Title: Caenorhabditis elegans spds-1, PABS domain-containing protein

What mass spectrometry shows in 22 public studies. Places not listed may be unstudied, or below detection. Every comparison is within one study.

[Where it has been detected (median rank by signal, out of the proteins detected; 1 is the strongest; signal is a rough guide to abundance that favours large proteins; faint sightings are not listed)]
  whole body [rank 1500 of 5100 (5 studies, 1100 to 1900)]
  larva [rank 1400 of 3300 (1 study)]
  whole animal [rank 1700 of 4700 (4 studies, 1100 to 2300)]
  whole organism [rank 1800 of 4100 (6 studies, 1300 to 2300)]
  young adult [rank 2200 of 5200 (2 studies, 1300 to 3000)]
  intestine [rank 1500 of 2200 (1 study)]
  gonad [rank 1900 of 2700 (1 study)]
  dauer larva [rank 2100 of 3100 (1 study)]

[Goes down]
  adult day 10 vs adult day 1 — single whole adult Caenorhabditis elegans worms — 3.4-fold (n=10)
  adult day 10 vs adult day 5 — single whole adult Caenorhabditis elegans worms — 2.8-fold (n=10)
  UV-B (60 mJ/cm2, 6 h) vs mock treatment — whole L1 larvae of Caenorhabditis elegans (wild type N2) — 2-fold (n=5)
  UV-B (60 mJ/cm2, 6 h) vs mock treatment — whole L1 larvae of Caenorhabditis elegans lin-52(n771) mutants — 1.9-fold (n=5)
  day 6 vs day 0, wild type — insoluble protein aggregates from Caenorhabditis elegans — 2.4-fold (n=3)
  daf-2(e1370) vs wild type, both at day 15 of adulthood — whole adult C. elegans worms — 2.3-fold (n=4)
  adult day 12 vs adult day 2, both control RNAi — whole adult Caenorhabditis elegans worms fed E. coli HT115 — 3.9-fold (n=5)
  200 µg/mL silica nanoparticles vs water mock control — whole 4-day-old adult Caenorhabditis elegans EG1285 unc-47p::GFP GABAergic reporter worms — 2.3-fold (n=6)

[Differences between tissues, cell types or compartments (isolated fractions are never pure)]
  gonad vs intestine, single-worm tissue — Caenorhabditis elegans — 3.7-fold lower (n=6)